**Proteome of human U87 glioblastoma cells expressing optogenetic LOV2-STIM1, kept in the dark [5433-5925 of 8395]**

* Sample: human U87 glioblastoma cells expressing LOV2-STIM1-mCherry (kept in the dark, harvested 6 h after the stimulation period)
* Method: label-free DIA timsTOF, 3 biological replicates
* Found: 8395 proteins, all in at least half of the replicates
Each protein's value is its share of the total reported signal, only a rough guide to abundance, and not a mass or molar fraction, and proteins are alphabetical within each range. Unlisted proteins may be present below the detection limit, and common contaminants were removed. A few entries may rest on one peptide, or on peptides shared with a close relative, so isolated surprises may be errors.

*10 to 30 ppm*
gene_name,accession
ABHD2,P08910
ABT1,Q9ULW3
ACSS3,Q9H6R3
ADA,P00813
ADCY8,P40145
ADGRL2,O95490
AGFG2,O95081
AGO3,Q9H9G7
AGPAT3,Q9NRZ7
AHCYL2,Q96HN2
AKAP13,Q12802
AKAP17A,Q02040
ALG11,Q2TAA5
ALG9,Q9H6U8
ALKBH6,Q3KRA9
ANKRD50,Q9ULJ7
AP4E1,Q9UPM8
AP5B1,Q2VPB7
APBB2,Q92870
APCDD1L,Q8NCL9
ARHGAP18,Q8N392
ARHGAP21,Q5T5U3
ARK2N,Q96B23
ARL15,Q9NXU5
ARL6,Q9H0F7
ARMH3,Q5T2E6
ARNT,P27540
ASAP2,O43150
ASB3,Q9Y575
ASF1A,Q9Y294
ASPHD1,Q5U4P2
ASPM,Q8IZT6
ATF7IP,Q6VMQ6
ATG13,O75143
ATG14,Q6ZNE5
ATM,Q13315
ATP11C,Q8NB49
ATP5IF1,Q9UII2
ATRN,O75882
ATXN1L,P0C7T5
B3GNT9,Q6UX72
BAALC,Q8WXS3
BACE2,Q9Y5Z0
BCAR3,O75815
BCL11B,Q9C0K0
BEND3,Q5T5X7
BET1L,Q9NYM9
BLM,P54132
BLOC1S5,Q8TDH9
BLOC1S6,Q9UL45
BMERB1,Q96MC5
BOLA3,Q53S33
BUB1,O43683
BUB1B,O60566
C11orf54,Q9H0W9
C1GALT1C1,Q96EU7
C1orf122,Q6ZSJ8
C1orf50,Q9BV19
C6orf89,Q6UWU4
C8orf33,Q9H7E9
CADPS,Q9ULU8
CALCOCO1,Q9P1Z2
CAMK4,Q16566
CASC3,O15234
CBX4,O00257
CBX6,O95503
CCDC106,Q9BWC9
CCNL1,Q9UK58
CD74,P04233
CDCA7,Q9BWT1
CDK5RAP2,Q96SN8
CDK8,P49336
CDYL,Q9Y232
CENPI,Q92674
CENPO,Q9BU64
CENPQ,Q7L2Z9
CEP135,Q66GS9
CERS5,Q8N5B7
CES2,O00748
CETN3,O15182
CGAS,Q8N884
CHCHD1,Q96BP2
CHEK2,O96017
CHM,P24386
CIBAR1,A1XBS5
CLEC16A,Q2KHT3
CMC4,P56277
CNOT4,O95628
CNOT6,Q9ULM6
CNRIP1,Q96F85
COA7,Q96BR5
COL7A1,Q02388
COPZ2,Q9P299
CPNE7,Q9UBL6
CPTP,Q5TA50
CREB1,P16220
CRTC2,Q53ET0
CRYZL1,O95825
CUEDC2,Q9H467
CWC25,Q9NXE8
CYTH4,Q9UIA0
DCAF16,Q9NXF7
DCAF6,Q58WW2
DCP1A,Q9NPI6
DENND6A,Q8IWF6
DHRS1,Q96LJ7
DHRS11,Q6UWP2
DHRSX,Q8N5I4
DHX32,Q7L7V1
DICER1,Q9UPY3
DIP2A,Q14689
DIP2C,Q9Y2E4
DIPK2A,Q8NDZ4
DIS3L,Q8TF46
DIS3L2,Q8IYB7
DMXL1,Q9Y485
DNAAF2,Q9NVR5
DNAH8,Q96JB1
DNAJB6,O75190
DNAJC6,O75061
DSE,Q9UL01
DSEL,Q8IZU8
DTL,Q9NZJ0
DTX3L,Q8TDB6
EAF1,Q96JC9
ECD,O95905
ELP4,Q96EB1
ELP6,Q0PNE2
EML6,Q6ZMW3
ESCO2,Q56NI9
ESPNL,Q6ZVH7
ETFDH,Q16134
ETNK1,Q9HBU6
F8A1,P23610
FAM111A,Q96PZ2
FAM111B,Q6SJ93
FAM167A,Q96KS9
FAM234B,A2RU67
FASTKD3,Q14CZ7
FBN1,P35555
FBXO28,Q9NVF7
FBXO40,Q9UH90
FBXO42,Q6P3S6
FBXO5,Q9UKT4
FEM1B,Q9UK73
FHIP1B,Q8N612
FLCN,Q8NFG4
FNDC3A,Q9Y2H6
FOXC2,Q99958
FPGS,Q05932
FRK,P42685
FSD1,Q9BTV5
FSTL1,Q12841
FTSJ1,Q9UET6
FYTTD1,Q96QD9
FZD2,Q14332
GALNT10,Q86SR1
GALNT11,Q8NCW6
GALNT6,Q8NCL4
GAN,Q9H2C0
GATAD1,Q8WUU5
GEMIN6,Q8WXD5
GEMIN8,Q9NWZ8
GMEB1,Q9Y692
GSDMD,P57764
GSTT1,P30711
GTF2E2,P29084
HABP4,Q5JVS0
HAUS5,O94927
HDAC6,Q9UBN7
HDAC7,Q8WUI4
HEG1,Q9ULI3
HERPUD2,Q9BSE4
HGSNAT,Q68CP4
HIGD1A,Q9Y241
HIKESHI,Q53FT3
HINT3,Q9NQE9
HLA-E,P13747
HMBS,P08397
HMG20A,Q9NP66
HMGXB3,Q12766
HNMT,P50135
HPS5,Q9UPZ3
HSPB6,O14558
ICAM1,P05362
IFI27L2,Q9H2X8
IFT140,Q96RY7
IFT172,Q9UG01
IFT20,Q8IY31
IFT74,Q96LB3
IL13RA1,P78552
INPP4A,Q96PE3
INPP5B,P32019
INTS12,Q96CB8
INTS15,Q96N11
IQSEC1,Q6DN90
IRAK2,O43187
IRS1,P35568
IRS2,Q9Y4H2
ISCA1,Q9BUE6
ITM2C,Q9NQX7
KCTD10,Q9H3F6
KCTD9,Q7L273
KDM2B,Q8NHM5
KHDC4,Q7Z7F0
KIAA0930,Q6ICG6
KIAA1191,Q96A73
KIAA1671,Q9BY89
KIF13A,Q9H1H9
KIF5A,Q12840
KLF13,Q9Y2Y9
KLHDC10,Q6PID8
KLHL20,Q9Y2M5
KRT8,P05787
L3MBTL3,Q96JM7
LCMT2,O60294
LMTK2,Q8IWU2
LRR1,Q96L50
LRRC20,Q8TCA0
LTO1,Q8WV07
MAN2A2,P49641
MAP2K7,O14733
MAPK8,P45983
MARCHF6,O60337
MARS2,Q96GW9
MASTL,Q96GX5
MAU2,Q9Y6X3
MBTPS2,O43462
MCTP2,Q6DN12
MCUB,Q9NWR8
MED13,Q9UHV7
MED27,Q6P2C8
MED28,Q9H204
MED31,Q9Y3C7
MEIS2,O14770
MEIS3P1,A6NDR6
MFSD8,Q8NHS3
MIB1,Q86YT6
MICOS13,Q5XKP0
MINK1,Q8N4C8
MLH1,P40692
MMS22L,Q6ZRQ5
MOB2,Q70IA6
MRI1,Q9BV20
MRPL10,Q7Z7H8
MRPL32,Q9BYC8
MRPS14,O60783
MRPS18C,Q9Y3D5
MSL2,Q9HCI7
MSRB2,Q9Y3D2
MT-ATP8,P03928
MT-ND1,P03886
MTA3,Q9BTC8
MTCL1,Q9Y4B5
MTFMT,Q96DP5
MTHFS,P49914
MTMR12,Q9C0I1
MYO6,Q9UM54
NAT1,P18440
NCKAP5L,Q9HCH0
NCOA3,Q9Y6Q9
NCOA6,Q14686
NDEL1,Q9GZM8
NDST1,P52848
NDST3,O95803
NEIL2,Q969S2
NFASC,O94856
NFKBIA,P25963
NFRKB,Q6P4R8
NHS,Q6T4R5
NKTR,P30414
NMRK1,Q9NWW6
NOPCHAP1,Q8N5I9
NPHP3,Q7Z494
NQO2,P16083
NRDE2,Q9H7Z3
NSMAF,Q92636
NSMCE3,Q96MG7
NTHL1,P78549
NTNG1,Q9Y2I2
NUDT16L1,Q9BRJ7
NUDT4,Q9NZJ9
NUDT8,Q8WV74
NUFIP1,Q9UHK0
NUP42,O15504
OBI1,Q5W0B1
OGFOD3,Q6PK18
ORMDL3,Q8N138
PABIR2,Q7Z309
PACS2,Q86VP3
PAM,P19021
PAPOLG,Q9BWT3
PATZ1,Q9HBE1
PCGF5,Q86SE9
PCIF1,Q9H4Z3
PCLAF,Q15004
PCYT2,Q99447
PDCD2,Q16342
PDPK1,O15530
PDZD8,Q8NEN9
PECR,Q9BY49
PEX12,O00623
PEX26,Q7Z412
PEX5,P50542
PHF21A,Q96BD5
PHF3,Q92576
PHF8,Q9UPP1
PHKA1,P46020
PIGH,Q14442
PIGX,Q8TBF5
PIKFYVE,Q9Y2I7
PIP4P2,Q8N4L2
PIP5K1C,O60331
PKP4,Q99569
PLEK2,Q9NYT0
PLS1,Q14651
PNMA1,Q8ND90
POLB,P06746
POLE,Q07864
PPP1R21,Q6ZMI0
PPP1R37,O75864
PPP2R3C,Q969Q6
PRKAA2,P54646
PRPF18,Q99633
PRSS23,O95084
PTMA,P06454
PTPN3,P26045
PTPRA,P18433
PTPRD,P23468
PTPRM,P28827
PUS7L,Q9H0K6
R3HCC1,Q9Y3T6
RAB30,Q15771
RAB6D,Q53S08
RABGAP1L,Q5R372
RAD17,O75943
RAP1GAP2,Q684P5
RAPGEF2,Q9Y4G8
RB1CC1,Q8TDY2
RBIS,Q8N0T1
RBM23,Q86U06
RBM45,Q8IUH3
RBSN,Q9H1K0
RCOR3,Q9P2K3
REL,Q04864
RGN,Q15493
RGS20,O76081
RICTOR,Q6R327
RLIG1,Q8N999
RNASEH2B,Q5TBB1
RNF149,Q8NC42
RNF214,Q8ND24
RNF7,Q9UBF6
RNPC3,Q96LT9
RPS6KB1,P23443
RSBN1L,Q6PCB5
RWDD2B,P57060
RXRB,P28702
RXYLT1,Q9Y2B1
S100A3,P33764
SALL1,Q9NSC2
SAMD1,Q6SPF0
SCRN2,Q96FV2
SEC11C,Q9BY50
SEC14L1,Q92503
SECISBP2,Q96T21
SEMA3C,Q99985
SEMA4B,Q9NPR2
SEMA4C,Q9C0C4
SERINC5,Q86VE9
SETDB1,Q15047
SFXN2,Q96NB2
SGCE,O43556
SGSH,P51688
SH2B1,Q9NRF2
SHB,Q15464
SHKBP1,Q8TBC3
SIKE1,Q9BRV8
SLC25A46,Q96AG3
SLC26A2,P50443
SLC27A1,Q6PCB7
SLC35E1,Q96K37
SLC38A1,Q9H2H9
SLC38A2,Q96QD8
SLC7A5,Q01650
SLC9A1,P19634
SNAPC4,Q5SXM2
SNF8,Q96H20
SNTB1,Q13884
SNX13,Q9Y5W8
SNX15,Q9NRS6
SP2,Q02086
SPEN,Q96T58
SPG11,Q96JI7
SPHK2,Q9NRA0
SPRED2,Q7Z698
SPRY4,Q9C004
SSBP4,Q9BWG4
ST3GAL2,Q16842
STAT5B,P51692
STEAP1,Q9UHE8
STK17B,O94768
STN1,Q9H668
STX2,P32856
STXBP4,Q6ZWJ1
STXBP5,Q5T5C0
SUDS3,Q9H7L9
SYNE1,Q8NF91
SYNJ1,O43426
SYVN1,Q86TM6
TAB2,Q9NYJ8
TADA3,O75528
TAF1,P21675
TAF10,Q12962
TAF4,O00268
TBC1D22A,Q8WUA7
TCEAL1,Q15170
TCP11L1,Q9NUJ3
TECPR1,Q7Z6L1
TEX2,Q8IWB9
TFDP1,Q14186
TFE3,P19532
TFPI,P10646
TGFBR2,P37173
THADA,Q6YHU6
THBS1,P07996
THG1L,Q9NWX6
TIMM10B,Q9Y5J6
TIMM17A,Q99595
TMEM129,A0AVI4
TMEM132A,Q24JP5
TMEM138,Q9NPI0
TMEM161B,Q8NDZ6
TMEM168,Q9H0V1
TMEM17,Q86X19
TMEM245,Q9H330
TMEM276,P0DTL5
TMEM30A,Q9NV96
TMEM87B,Q96K49
TMOD2,Q9NZR1
TNRC6B,Q9UPQ9
TOM1L1,O75674
TOMM5,Q8N4H5
TOPBP1,Q92547
TRIM65,Q6PJ69
TRMT44,Q8IYL2
TRMT61B,Q9BVS5
TSC2,P49815
TSKU,Q8WUA8
TSPAN9,O75954
TTC13,Q8NBP0
TTC5,Q8N0Z6
TTF1,Q15361
TTL,Q8NG68
TUBGCP5,Q96RT8
TUSC2,O75896
TXNRD2,Q9NNW7
TYK2,P29597
TYW1,Q9NV66
UBE3B,Q7Z3V4
UBN2,Q6ZU65
UBTD2,Q8WUN7
ULBP2,Q9BZM5
URI1,O94763
UST,Q9Y2C2
UXS1,Q8NBZ7
VAMP4,O75379
VEGFA,P15692
VPS13B,Q7Z7G8
VPS8,Q8N3P4
WAC,Q9BTA9
WARS2,Q9UGM6
WBP4,O75554
WDCP,Q9H6R7
WDR7,Q9Y4E6
WRN,Q14191
XPR1,Q9UBH6
ZBTB20,Q9HC78
ZBTB33,Q86T24
ZDHHC6,Q9H6R6
ZFAND5,O76080
ZFP91,Q96JP5
ZFX,P17010
ZHX3,Q9H4I2
ZMYM1,Q5SVZ6
ZNF250,P15622
ZNF268,Q14587
ZNF365,Q70YC5
ZNF579,Q8NAF0
ZNF592,Q92610
ZRSR2P1,Q15695
ZYG11B,Q9C0D3
ZZEF1,O43149